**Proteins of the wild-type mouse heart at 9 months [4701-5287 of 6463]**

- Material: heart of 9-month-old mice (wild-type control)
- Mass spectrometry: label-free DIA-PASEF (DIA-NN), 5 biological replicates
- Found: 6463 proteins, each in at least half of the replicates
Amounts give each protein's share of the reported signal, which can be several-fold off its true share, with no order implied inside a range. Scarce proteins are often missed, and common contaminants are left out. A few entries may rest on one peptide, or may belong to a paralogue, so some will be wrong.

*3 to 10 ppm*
symbol,description
1810009N02Rik,Uncharacterized protein
2700097O09Rik,RIKEN cDNA 2700097O09 gene
2810408A11Rik,2810408A11Rik protein
2900026A02Rik,RIKEN cDNA 2900026A02 gene
Ablim3,Actin-binding LIM protein 3
Acbd6,Acyl-CoA-binding domain-containing protein 6
Acot4,Peroxisomal succinyl-coenzyme A thioesterase
Adgre5,Adhesion G protein-coupled receptor E5
Adgrf5,Adhesion G protein-coupled receptor F5
Adgrg2,Adhesion G-protein coupled receptor G2
Adgrl2,Adhesion G protein-coupled receptor L2
Afap1l1,Actin filament-associated protein 1-like 1
Aftph,Aftiphilin
Agfg2,Arf-GAP domain and FG repeat-containing protein 2
Ahsa2,Activator of 90 kDa heat shock protein ATPase homolog 2
AI182371,Expressed sequence AI182371
Aida,"Axin interactor, dorsalization-associated protein"
Akap7,A-kinase anchor protein 7 isoform gamma
Aktip,AKT-interacting protein
Aldh1a2,Retinal dehydrogenase 2
Aldoart1,Fructose-bisphosphate aldolase
Alg3,"Dol-P-Man:Man(5)GlcNAc(2)-PP-Dol alpha-1,3-mannosyltransferase"
Anapc13,Anaphase-promoting complex subunit 13
Anapc4,Anaphase-promoting complex subunit 4
Angptl2,Angiopoietin-related protein 2
Ankhd1,Ankyrin repeat and KH domain containing 1
Ap1s2,AP-1 complex subunit sigma-2
Ap3s1,AP-3 complex subunit sigma-1
Ap3s2,AP-3 complex subunit sigma-2
Ap4e1,AP-4 complex subunit epsilon-1
Ap4m1,AP-4 complex subunit mu-1
Apoc4,Apolipoprotein C-IV
Arb2a,Cotranscriptional regulator ARB2A
Arfgap3,ADP-ribosylation factor GTPase-activating protein 3
Arhgap12,Rho GTPase-activating protein 12
Arhgap31,Rho GTPase-activating protein 31
Arhgap6,Rho GTPase-activating protein 6
Arhgef11,Rho guanine nucleotide exchange factor 11
Arhgef18,Rho guanine nucleotide exchange factor 18
Arid1b,AT-rich interactive domain-containing protein 1B
Arid2,AT-rich interactive domain-containing protein 2
Arl6ip1,ADP-ribosylation factor-like protein 6-interacting protein 1
Asap2,"Arf-GAP with SH3 domain, ANK repeat and PH domain-containing protein 2"
Asb15,Ankyrin repeat and SOCS box protein 15
Ascc1,Activating signal cointegrator 1 complex subunit 1
Ascc2,Activating signal cointegrator 1 complex subunit 2
Asf1a,Histone chaperone ASF1A
Atad2b,"ATPase family, AAA domain containing 2B"
Atad5,ATPase family AAA domain-containing protein 5
Atg2b,Autophagy-related protein 2 homolog B
Atl1,Atlastin-1
Atp6ap1,V-type proton ATPase subunit S1
Aup1,Lipid droplet-regulating VLDL assembly factor AUP1
Aven,Cell death regulator Aven
B4galt1,"Beta-1,4-galactosyltransferase 1"
B4gat1,"Beta-1,4-glucuronyltransferase 1"
Bad,Bcl2-associated agonist of cell death
Baiap2,BAR/IMD domain-containing adapter protein 2
Bcas3,BCAS3 microtubule associated cell migration factor
Bccip,BRCA2 and CDKN1A-interacting protein
Bcl2l1,Bcl-2-like protein 1
Bcl7b,B-cell CLL/lymphoma 7 protein family member B
Becn1,Beclin-1
Bet1l,BET1-like protein
Bloc1s1,Biogenesis of lysosome-related organelles complex 1 subunit 1
Bloc1s3,Biogenesis of lysosome-related organelles complex 1 subunit 3
Bltp3b,Bridge-like lipid transfer protein family member 3B
Bmp10,Bone morphogenetic protein 10
Bmp2k,BMP-2-inducible protein kinase
Borcs6,BLOC-1-related complex subunit 6
Borcs8,BLOC-1-related complex subunit 8
Brd2,Bromodomain-containing protein 2
Brd3,Bromodomain-containing protein 3
Btaf1,B-TFIID TATA-box binding protein associated factor 1
Btd,Biotinidase
Bud13,BUD13 homolog
Bysl,Bystin
C2cd2l,Phospholipid transfer protein C2CD2L
Capn5,Calpain-5
Casp7,Caspase-7
Cbln4,Cerebellin-4
Ccdc179,Coiled-coil domain-containing protein 179
Ccdc50,Coiled-coil domain-containing protein 50
Ccdc86,Coiled-coil domain-containing protein 86
Cd2bp2,CD2 antigen cytoplasmic tail-binding protein 2
Cd82,CD82 antigen
Cdc34,Ubiquitin-conjugating enzyme E2 R1
Cdh11,Cadherin-11
Cdin1,CDAN1-interacting nuclease 1
Cdk17,Cyclin-dependent kinase 17
Cdk2,Cyclin-dependent kinase 2
Cdk6,Cyclin-dependent kinase 6
Cdk9,Cyclin-dependent kinase 9
Cdkn2c,Cyclin-dependent kinase 4 inhibitor C
Cebpzos,Protein CEBPZOS
Celsr2,Cadherin EGF LAG seven-pass G-type receptor 2
Cetn2,Centrin-2
Cfp,Properdin
Champ1,Chromosome alignment-maintaining phosphoprotein 1
Chd1,Chromodomain-helicase-DNA-binding protein 1
Chd8,Chromodomain-helicase-DNA-binding protein 8
Chmp2b,Charged multivesicular body protein 2b
Chmp3,Charged multivesicular body protein 3
Chuk,Inhibitor of nuclear factor kappa-B kinase subunit alpha
Ciao2b,Cytosolic iron-sulfur assembly component 2B
Clip2,CAP-Gly domain-containing linker protein 2
Cmc1,COX assembly mitochondrial protein homolog
Coa5,Cytochrome c oxidase assembly factor 5
Cog6,Conserved oligomeric Golgi complex subunit 6
Col19a1,Collagen alpha-1(XIX) chain
Col3a1,Collagen alpha-1(III) chain
Colec12,Collectin-12
Commd5,COMM domain-containing protein 5
Coq2,"4-hydroxybenzoate polyprenyltransferase, mitochondrial"
Cpb2,Carboxypeptidase B2
Cpd,Carboxypeptidase D
Cplx2,Complexin-2
Creld1,Protein disulfide isomerase Creld1
Csl,Citrate synthase
Ctnna2,Catenin alpha-2
Cttnbp2,Cortactin-binding protein 2
Cuedc1,CUE domain-containing protein 1
Cwc27,Spliceosome-associated protein CWC27 homolog
Cwf19l1,CWF19-like protein 1
Cyb5r4,Cytochrome b5 reductase 4
Cyld,Ubiquitin carboxyl-terminal hydrolase CYLD
Cyria,CYFIP-related Rac1 interactor A
Cystm1,Cysteine-rich and transmembrane domain-containing protein 1
Dab2ip,Disabled homolog 2-interacting protein
Daglb,Diacylglycerol lipase-beta
Dcaf13,DDB1- and CUL4-associated factor 13
Dchs1,Protocadherin-16
Dctn6,Dynactin subunit 6
Ddhd1,Phospholipase DDHD1
Ddx20,Probable ATP-dependent RNA helicase DDX20
Ddx28,Probable ATP-dependent RNA helicase DDX28
Ddx47,Probable ATP-dependent RNA helicase DDX47
Dennd3,DENN domain-containing protein 3
Dennd5b,DENN domain-containing protein 5B
Derpc,Decreased expression in renal and prostate cancer protein
Dgat1,Diacylglycerol O-acyltransferase 1
Dipk2a,Divergent protein kinase domain 2A
Dnajc16,DnaJ homolog subfamily C member 16
Dnmt3a,DNA (cytosine-5)-methyltransferase 3A
Dnph1,5-hydroxymethyl-dUMP N-hydrolase
Dnttip2,Deoxynucleotidyltransferase terminal-interacting protein 2
Dock10,Dedicator of cytokinesis protein 10
Dock5,Dedicator of cytokinesis protein 5
Dph3,Diphthamide biosynthesis protein 3
Dph7,Diphthine methyltransferase
Dpm3,Dolichol-phosphate mannosyltransferase subunit 3
Dpp7,Dipeptidyl peptidase 2
Dpy30,Protein dpy-30 homolog
Dr1,Protein Dr1
Dtd2,D-aminoacyl-tRNA deacylase 2
Dtnbp1,Dysbindin
Dusp12,Dual specificity protein phosphatase 12
Dynll1,"Dynein light chain 1, cytoplasmic"
Dyrk1a,Dual specificity tyrosine-phosphorylation-regulated kinase 1A
Ebna1bp2,Probable rRNA-processing protein EBP2
Edc3,Enhancer of mRNA-decapping protein 3
Eed,Polycomb protein EED
Eepd1,Endonuclease/exonuclease/phosphatase family domain-containing protein 1
Ehmt1,Histone-lysine N-methyltransferase EHMT1
Eif2s3y,"Eukaryotic translation initiation factor 2 subunit 3, Y-linked"
Eif4e3,Eukaryotic translation initiation factor 4E type 3
Elf1,ETS-related transcription factor Elf-1
Elmod2,ELMO domain-containing protein 2
Elp4,Elongator complex protein 4
Emc10,ER membrane protein complex subunit 10
Enoph1,Enolase-phosphatase E1
Eogt,EGF domain-specific O-linked N-acetylglucosamine transferase
Epx,Eosinophil peroxidase
Erg,Transcriptional regulator ERG
Ergic3,Endoplasmic reticulum-Golgi intermediate compartment protein 3
Erlin1,Erlin-1
Exosc2,Exosome complex component RRP4
Exosc6,Exosome complex component MTR3
Exosc9,Exosome complex component RRP45
Fads1,Acyl-CoA (8-3)-desaturase
Fam91a1,Protein FAM91A1
Fbxo7,F-box only protein 7
Fbxw5,F-box/WD repeat-containing protein 5
Fcgr2,Low affinity immunoglobulin gamma Fc region receptor II
Filip1l,Filamin A-interacting protein 1-like
Fkbp11,Peptidyl-prolyl cis-trans isomerase FKBP11
Fnbp4,Formin-binding protein 4
Fndc3b,Fibronectin type III domain-containing protein 3B
Frg1,Protein FRG1
Frmd5,FERM domain-containing protein 5
Gcc1,GRIP and coiled-coil domain-containing protein 1
Gde1,Glycerophosphodiester phosphodiesterase 1
Gemin4,Gem-associated protein 4
Gga3,ADP-ribosylation factor-binding protein GGA3
Ggh,Gamma-glutamyl hydrolase
Ggt5,Glutathione hydrolase 5 proenzyme
Gigyf1,GRB10-interacting GYF protein 1
Glmp,Glycosylated lysosomal membrane protein
Gm14151,non-specific serine/threonine protein kinase
Gm17949,"Predicted gene, 17949"
Gm55359,"Predicted gene, 55359"
Gm6133,Large ribosomal subunit protein uL22
Gnb3,Guanine nucleotide-binding protein G(I)/G(S)/G(T) subunit beta-3
Gng10,Guanine nucleotide-binding protein G(I)/G(S)/G(O) subunit gamma-10
Gng2,Guanine nucleotide-binding protein G(I)/G(S)/G(O) subunit gamma-2
Gnpnat1,Glucosamine 6-phosphate N-acetyltransferase
Gp1bb,Platelet glycoprotein Ib beta chain
Gpalpp1,GPALPP motifs-containing protein 1
Gpat4,Glycerol-3-phosphate acyltransferase 4
Grb10,Growth factor receptor-bound protein 10
Grk6,G protein-coupled receptor kinase 6
Gtf2f1,General transcription factor IIF subunit 1
Gtf3c3,"General transcription factor IIIC, polypeptide 3"
Gtpbp10,GTP-binding protein 10
Gtpbp3,"5-taurinomethyluridine-[tRNA] synthase subunit GTPB3, mitochondrial"
Gtpbp8,GTP-binding protein 8
H2-Aa,"H-2 class II histocompatibility antigen, A-B alpha chain"
Has1,Hyaluronan synthase 1
Hdac4,Histone deacetylase 4
Hddc2,5'-deoxynucleotidase HDDC2
Heatr5a,HEAT repeat-containing protein 5A
Hfe,Hereditary hemochromatosis protein homolog
Hgfac,Hepatocyte growth factor activator serine protease
Hgsnat,Heparan-alpha-glucosaminide N-acetyltransferase
Hk3,Hexokinase-3
Hmg20a,High mobility group protein 20A
Hmox1,Heme oxygenase 1
Hook1,Protein Hook homolog 1
Hps1,BLOC-3 complex member HPS1
Iap,IgE-binding protein
Ifih1,Interferon-induced helicase C domain-containing protein 1
Ifit1,Antiviral innate immune response effector IFIT1
Ighv1-42,Immunoglobulin heavy variable V1-42
Ighv1-78,Immunoglobulin heavy variable 1-78
Igk,Igk protein
Igkv12-41,Immunoglobulin kappa chain variable 12-41
Igkv3-5,Immunoglobulin kappa chain variable 3-5
Igkv3-7,Immunoglobulin kappa variable 3-7
Igkv6-32,Immunoglobulin kappa variable 6-32
Igkv8-28,Immunoglobulin kappa variable 8-28
Iglc2,Ig lambda-2 chain C region
Il6st,Interleukin-6 receptor subunit beta
Inpp5e,Phosphatidylinositol polyphosphate 5-phosphatase type IV
Inpp5k,Inositol polyphosphate 5-phosphatase K
Ints10,Integrator complex subunit 10
IntS13,Integrator complex subunit 13
Ints6,Integrator complex subunit 6
Ints9,Integrator complex subunit 9
Irak4,Interleukin-1 receptor-associated kinase 4
Irf2bp1,Interferon regulatory factor 2-binding protein 1
Islr,Immunoglobulin superfamily containing leucine-rich repeat protein
Isoc2b,Isochorismatase domain-containing protein 2B
Isy1,Pre-mRNA-splicing factor ISY1 homolog
Jam2,Junctional adhesion molecule B
Kdelr2,ER lumen protein-retaining receptor 2
Kdsr,3-ketodihydrosphingosine reductase
Kel,Kell blood group glycoprotein homolog
Khdrbs3,"KH domain-containing, RNA-binding, signal transduction-associated protein 3"
Kiaa0319l,Dyslexia-associated protein KIAA0319-like protein
Kif3b,Kinesin-like protein KIF3B
Kpna2,Importin subunit alpha-1
L1cam,Neural cell adhesion molecule L1
Lamtor2,Ragulator complex protein LAMTOR2
Lamtor4,Ragulator complex protein LAMTOR4
Ldlr,Low-density lipoprotein receptor
Leo1,RNA polymerase-associated protein LEO1
Lig1,DNA ligase 1
Lipt2,"Octanoyl-[acyl-carrier-protein]:protein N-octanoyltransferase LIPT2, mitochondrial"
Llgl1,Lethal(2) giant larvae protein homolog 1
Lpcat2,Lysophosphatidylcholine acyltransferase 2
Lpin1,Phosphatidate phosphatase LPIN1
Lrrc1,Leucine-rich repeat-containing protein 1
Lrrc8a,Volume-regulated anion channel subunit LRRC8A
Lsm12,Protein LSM12
Luc7l,Putative RNA-binding protein Luc7-like 1
Luc7l3,Luc7-like protein 3
Lxn,Latexin
Lyrm1,LYR motif-containing protein 1
Map4k4,Mitogen-activated protein kinase kinase kinase kinase 4
Mapkapk3,MAP kinase-activated protein kinase 3
Marcksl1,MARCKS-related protein
Mast2,Microtubule-associated serine/threonine-protein kinase 2
Mbd6,Methyl-CpG-binding domain protein 6
Mblac2,Acyl-coenzyme A thioesterase MBLAC2
Mbnl1,Muscleblind-like protein 1
Med23,Mediator of RNA polymerase II transcription subunit 23
Med9,Mediator of RNA polymerase II transcription subunit 9
Mettl13,eEF1A lysine and N-terminal methyltransferase
Mfap1a/Mfap1b,Microfibrillar-associated protein 1A
Mgat2,"Alpha-1,6-mannosyl-glycoprotein 2-beta-N-acetylglucosaminyltransferase"
Mgmt,Methylated-DNA--protein-cysteine methyltransferase
Mib1,E3 ubiquitin-protein ligase MIB1
Micu1,"Calcium uptake protein 1, mitochondrial"
Mid1ip1,Mid1-interacting protein 1
Mier1,Mesoderm induction early response protein 1
Minpp1,Multiple inositol polyphosphate phosphatase 1
Mkln1,Muskelin
Mlf1,Myeloid leukemia factor 1
Mlkl,Mixed lineage kinase domain-like protein
Mlx,Max-like protein X
Mme,Neprilysin
Mocs2,Molybdopterin synthase sulfur carrier subunit
Mocs3,Adenylyltransferase and sulfurtransferase MOCS3
Mospd1,Motile sperm domain-containing protein 1
Mpdu1,Mannose-P-dolichol utilization defect 1 protein
Mpdz,Multiple PDZ domain protein
Mpp7,MAGUK p55 subfamily member 7
Mrc2,C-type mannose receptor 2
Mrm3,"rRNA methyltransferase 3, mitochondrial"
Mrpl30,Large ribosomal subunit protein uL30m
Mrpl51,Large ribosomal subunit protein mL51
Mrpl54,Large ribosomal subunit protein mL54
Mrps18a,Large ribosomal subunit protein mL66
Mrtfb,Myocardin-related transcription factor B
Mrto4,mRNA turnover protein 4 homolog
Msto1,Protein misato homolog 1
Mthfd2l,"Bifunctional methylenetetrahydrofolate dehydrogenase/cyclohydrolase 2, mitochondrial"
Mthfs,5-formyltetrahydrofolate cyclo-ligase
Mtmr12,Myotubularin-related protein 12
Mtmr2,"Phosphatidylinositol-3,5-bisphosphate 3-phosphatase MTMR2"
Mtmr9,Myotubularin-related protein 9
Mtrf1,"Peptide chain release factor 1, mitochondrial"
Myct1,Myc target protein 1
Myd88,Myeloid differentiation primary response protein MyD88
Myl11,Myosin regulatory light chain 11
Myo9b,Unconventional myosin-IXb
Nbeal1,Neurobeachin like 1
Ncald,Neurocalcin-delta
Ncbp3,Nuclear cap-binding protein subunit 3
Ncf1,Neutrophil cytosol factor 1
Ncor2,Nuclear receptor corepressor 2
Ndc1,Nucleoporin NDC1
Nelfcd,Negative elongation factor D
Nemf,Ribosome quality control complex subunit NEMF
Neu1,Sialidase-1
Nfic,Nuclear factor 1 C-type
Nfix,Nuclear factor 1 X-type
Noc4l,Nucleolar complex protein 4 homolog
Nol11,Nucleolar protein 11
Nol8,Nucleolar protein 8
Ntmt1,N-terminal Xaa-Pro-Lys N-methyltransferase 1
Nudt17,m7GpppN-mRNA hydrolase NUDT17
Nup43,Nucleoporin Nup43
Ogfod3,2-oxoglutarate and iron-dependent oxygenase domain-containing protein 3
Os9,Protein OS-9
Osbpl2,Oxysterol-binding protein-related protein 2
Otud7b,OTU domain-containing protein 7B
P2rx4,P2X purinoceptor 4
Pacs2,Phosphofurin acidic cluster sorting protein 2
Pbld2,Phenazine biosynthesis-like domain-containing protein 2
Pelp1,"Proline-, glutamic acid- and leucine-rich protein 1"
Pex10,Peroxisome biogenesis factor 10
Pex7,Peroxisomal targeting signal 2 receptor
Pfdn4,Prefoldin subunit 4
Pgap1,GPI inositol-deacylase
Phactr2,Phosphatase and actin regulator
Phaf1,Phagosome assembly factor 1
Phf2,Lysine-specific demethylase PHF2
Pi4kb,Phosphatidylinositol 4-kinase beta
Pigu,GPI-anchor transamidase component PIGU
Pik3ap1,Phosphoinositide 3-kinase adapter protein 1
Pik3c2b,Phosphatidylinositol-4-phosphate 3-kinase catalytic subunit type 2 beta
Pik3ca,"Phosphatidylinositol 4,5-bisphosphate 3-kinase catalytic subunit alpha isoform"
Pik3cb,"Phosphatidylinositol 4,5-bisphosphate 3-kinase catalytic subunit beta isoform"
Pip4p2,"Type 2 phosphatidylinositol 4,5-bisphosphate 4-phosphatase"
Pip5k1c,Phosphatidylinositol 4-phosphate 5-kinase type-1 gamma
Pitpnm1,Membrane-associated phosphatidylinositol transfer protein 1
Pitpnm2,Membrane-associated phosphatidylinositol transfer protein 2
Pja1,E3 ubiquitin-protein ligase Praja-1
Pla2g6,85/88 kDa calcium-independent phospholipase A2
Pls1,Plastin-1
Plvap,Plasmalemma vesicle-associated protein
Plxnb1,Plexin-B1
Pnkd,Probable thioesterase PNKD
Pnpla7,Patatin-like phospholipase domain-containing protein 7
Polg2,DNA polymerase subunit gamma-2
Polr2c,DNA-directed RNA polymerase II subunit RPB3
Polr2m,DNA-directed RNA polymerase II subunit GRINL1A
Ppil3,Peptidyl-prolyl cis-trans isomerase-like 3
Ppil4,Peptidyl-prolyl cis-trans isomerase-like 4
Ppp1r14b,Protein phosphatase 1 regulatory subunit 14B
Ppp2r3d,Serine/threonine-protein phosphatase 2A regulatory subunit B'' subunit delta
Ppp2r5b,Serine/threonine-protein phosphatase 2A 56 kDa regulatory subunit beta isoform
Ppp3cb,Serine/threonine-protein phosphatase 2B catalytic subunit beta isoform
Ppt2,Lysosomal thioesterase PPT2
Prkca,Protein kinase C alpha type
Prkch,Protein kinase C eta type
Prkcq,Protein kinase C theta type
Prmt9,Protein arginine N-methyltransferase 9
Proc,Vitamin K-dependent protein C
Pros1,Vitamin K-dependent protein S
Prps1l1,ribose-phosphate diphosphokinase
Psen1,Presenilin-1
Psme3ip1,PSME3-interacting protein
Ptgr1,Prostaglandin reductase 1
Ptk7,Inactive tyrosine-protein kinase 7
Pym1,Partner of Y14 and mago
Q3THE6,Ferritin
Q9CWB7,Glutaredoxin-like protein C5orf63 homolog
Qrich1,Transcriptional regulator QRICH1
Rab27b,Ras-related protein Rab-27B
Rab31,Ras-related protein Rab-31
Rab3ip,Rab-3A-interacting protein
Rabepk,Rab9 effector protein with kelch motifs
Rabggtb,Geranylgeranyl transferase type-2 subunit beta
Raf1,RAF proto-oncogene serine/threonine-protein kinase
Ramac,RNA guanine-N7 methyltransferase activating subunit
Ranbp9,Ran-binding protein 9
Rangrf,Ran guanine nucleotide release factor
Rapgef1,CRK SH3-binding GNRP
Rasal1,RasGAP-activating-like protein 1
Rasal2,RAS protein activator like 2
Rb1cc1,RB1-inducible coiled-coil protein 1
Rbbp6,E3 ubiquitin-protein ligase RBBP6
Rbfa,"Putative ribosome-binding factor A, mitochondrial"
Rbfox2,RNA binding protein fox-1 homolog 2
Rbm20,RNA-binding protein 20
Rbm27,RNA-binding protein 27
Rbms1,"RNA-binding motif, single-stranded-interacting protein 1"
Rbx1,E3 ubiquitin-protein ligase RBX1
Rdh10,Retinol dehydrogenase 10
Reep3,Receptor expression-enhancing protein 3
Renbp,N-acylglucosamine 2-epimerase
Reps1,RalBP1-associated Eps domain-containing protein 1
Rgcc,Regulator of cell cycle RGCC
Rgl3,Ral guanine nucleotide dissociation stimulator-like 3
Rgs10,Regulator of G-protein signaling 10
Rimoc1,RAB7A-interacting MON1-CCZ1 complex subunit 1
Rin3,Ras and Rab interactor 3
Ring1,E3 ubiquitin-protein ligase RING1
Ripor2,Rho family-interacting cell polarization regulator 2
Rmc1,Regulator of MON1-CCZ1 complex
Rmnd5a,E3 ubiquitin-protein ligase RMND5A
Rnf170,E3 ubiquitin-protein ligase RNF170
Rngtt,mRNA-capping enzyme
Rnpepl1,Aminopeptidase RNPEPL1
rp9,Retinitis pigmentosa 9 protein homolog
Rpl37a,Large ribosomal subunit protein eL43
Rpl39,Large ribosomal subunit protein eL39
Rpp30,Ribonuclease P protein subunit p30
Rprd2,Regulation of nuclear pre-mRNA domain-containing protein 2
Rpusd3,Mitochondrial mRNA pseudouridine synthase Rpusd3
Rrs1,Ribosome biogenesis regulatory protein homolog
Rtn1,Reticulon-1
Rusf1,RUS family member 1
Samd4a,Protein Smaug homolog 1
Sash3,SAM and SH3 domain-containing protein 3
Sbk2,Serine/threonine-protein kinase SBK2
Scamp2,Secretory carrier-associated membrane protein 2
Scamp4,Secretory carrier-associated membrane protein 4
Scyl1,N-terminal kinase-like protein
Sdcbp,Syntenin-1
Sdf2l1,Stromal cell-derived factor 2-like protein 1
Sdhaf1,"Succinate dehydrogenase assembly factor 1, mitochondrial"
Sec61a2,Protein transport protein Sec61 subunit alpha isoform 2
Selenom,Selenoprotein M
Septin10,Septin-10
Septin5,Septin-5
Serpina7,Thyroxine-binding globulin
Sfswap,"Splicing factor, suppressor of white-apricot homolog"
Sgce,Epsilon-sarcoglycan
Sh2b1,SH2B adapter protein 1
Sh2d3c,SH2 domain-containing protein 3C
Shoc2,Leucine-rich repeat protein SHOC-2
Sike1,Suppressor of IKBKE 1
Slc16a10,Monocarboxylate transporter 10
Slc25a19,Mitochondrial thiamine pyrophosphate carrier
Slc25a44,Solute carrier family 25 member 44
Slc30a1,Proton-coupled zinc antiporter SLC30A1
Slc39a14,Metal cation symporter ZIP14
Slc43a1,Large neutral amino acids transporter small subunit 3
Slc4a1ap,"Solute carrier family 4 (anion exchanger), member 1, adaptor protein"
Slc6a2,Sodium-dependent noradrenaline transporter
Smad2,Mothers against decapentaplegic homolog 2
Smarcd1,SWI/SNF-related matrix-associated actin-dependent regulator of chromatin subfamily D member 1
Smcr8,Guanine nucleotide exchange protein SMCR8
Smg8,Nonsense-mediated mRNA decay factor SMG8
Smim11,Small integral membrane protein 11
Smim26,"Gene model 561, (NCBI)"
Smndc1,Survival of motor neuron-related-splicing factor 30
Smug1,Single-strand selective monofunctional uracil DNA glycosylase
Snrpe,Small nuclear ribonucleoprotein E
Snx15,Sorting nexin-15
Snx7,Sorting nexin-7
Spon1,Spondin-1
Srp14,Signal recognition particle 14 kDa protein
Srsf4,Serine/arginine-rich splicing factor 4
St3gal5,"Lactosylceramide alpha-2,3-sialyltransferase"
Stam2,Signal transducing adapter molecule 2
Stambp,STAM-binding protein
Stard6,StAR-related lipid transfer protein 6
Stau2,Double-stranded RNA-binding protein Staufen homolog 2
Sting1,Stimulator of interferon genes protein
Stk3,Serine/threonine-protein kinase 3
Stx16,Syntaxin-16
Stx5,Syntaxin-5
Sugp1,SURP and G-patch domain-containing protein 1
Swi5,DNA repair protein SWI5 homolog
Syn2,Synapsin-2
Synrg,Synergin gamma
Szrd1,SUZ RNA-binding domain-containing
Tab1,TGF-beta-activated kinase 1 and MAP3K7-binding protein 1
Taf15,TATA-binding protein-associated factor 2N
Tapbpl,Tapasin-related protein
Tbc1d1,TBC1 domain family member 1
Tbc1d8b,TBC1 domain family member 8B
Tbl1x,F-box-like/WD repeat-containing protein TBL1X
Tdrd3,Tudor domain-containing protein 3
Tex2,Testis-expressed protein 2
Tfb2m,"Dimethyladenosine transferase 2, mitochondrial"
Tfeb,Transcription factor EB
Tgm6,Protein-glutamine gamma-glutamyltransferase E
Tgs1,Trimethylguanosine synthase
Tgtp2/Tgtp1,T-cell-specific guanine nucleotide triphosphate-binding protein 2
Th,Tyrosine 3-monooxygenase
Thada,tRNA (32-2'-O)-methyltransferase regulator THADA
Thoc5,THO complex subunit 5 homolog
Thoc6,THO complex subunit 6 homolog
Tle3,Transducin-like enhancer protein 3
Tm4sf1,Transmembrane 4 L6 family member 1
Tmcc2,Transmembrane and coiled-coil domains protein 2
Tmed2,Transmembrane emp24 domain-containing protein 2
Tmed3,Transmembrane emp24 domain-containing protein 3
Tmem106b,Transmembrane protein 106B
Tmem201,Transmembrane protein 201
Tmem245,Transmembrane protein 245
Tmem263,Transmembrane protein 263
Tmem35a,Novel acetylcholine receptor chaperone
Tmf1,TATA element modulatory factor
Tnfaip2,Tumor necrosis factor alpha-induced protein 2
Tnik,Traf2 and NCK-interacting protein kinase
Tppp,Tubulin polymerization-promoting protein
Tprkb,EKC/KEOPS complex subunit Tprkb
Trappc2,Trafficking protein particle complex subunit 2
Trappc2l,Trafficking protein particle complex subunit 2-like protein
Trex1,Three-prime repair exonuclease 1
Trim7,E3 ubiquitin-protein ligase TRIM7
Trir,Telomerase RNA component interacting RNase
Trmt1l,tRNA (guanine(27)-N(2))-dimethyltransferase
Trp53i11,Tumor protein p53-inducible protein 11
Trp53rka,non-specific serine/threonine protein kinase
Tsc1,Hamartin
Tsc2,Tuberin
Tsr1,Pre-rRNA-processing protein TSR1 homolog
Ttc27,Tetratricopeptide repeat protein 27
Tut4,Terminal uridylyltransferase 4
Txndc9,Thioredoxin domain-containing protein 9
Txnl4a,Thioredoxin-like protein 4A
Tyw5,tRNA wybutosine-synthesizing protein 5
U2af1,Splicing factor U2AF 35 kDa subunit
Ube2a,Ubiquitin-conjugating enzyme E2 A
Ube3b,Ubiquitin-protein ligase E3B
Ubl3,Ubiquitin-like protein 3
Ubl7,Ubiquitin-like protein 7
Ubr7,Putative E3 ubiquitin-protein ligase UBR7
Ulk3,Serine/threonine-protein kinase ULK3
Unc45a,Protein unc-45 homolog A
Unc93b1,Protein unc-93 homolog B1
Uqcc4,Ubiquinol-cytochrome c reductase complex assembly factor 4
Usp6nl,USP6 N-terminal-like protein
Utp14a,U3 small nucleolar RNA-associated protein 14 homolog A
Utp15,U3 small nucleolar RNA-associated protein 15 homolog
Vav2,Guanine nucleotide exchange factor VAV2
Vnn3,Vascular non-inflammatory molecule 3
Vps8,Vacuolar protein sorting-associated protein 8 homolog
Vti1a,Vesicle transport through interaction with t-SNAREs homolog 1A
Wac,WW domain-containing adapter protein with coiled-coil
Wapl,Wings apart-like protein homolog
Wdr45,WD repeat domain phosphoinositide-interacting protein 4
Wdr73,Integrator complex assembly factor WDR73
Wdsub1,"WD repeat, SAM and U-box domain-containing protein 1"
Wdtc1,WD and tetratricopeptide repeats protein 1
Wipf1,WAS/WASL-interacting protein family member 1
Wipi1,WD repeat domain phosphoinositide-interacting protein 1
Wnk2,Serine/threonine-protein kinase WNK2
Wwox,WW domain-containing oxidoreductase
Wwp1,NEDD4-like E3 ubiquitin-protein ligase WWP1
Yif1a,Protein YIF1A
Yipf5,Protein YIPF5
Yod1,Ubiquitin thioesterase OTU1
Zc3h14,Zinc finger CCCH domain-containing protein 14
Zc3h7b,Zinc finger CCCH type containing 7B
Zer1,Protein zer-1 homolog
Zfand6,AN1-type zinc finger protein 6
Znf131,Zinc finger protein 131
Znf148,Zinc finger protein 148
Znf622,Cytoplasmic 60S subunit biogenesis factor ZNF622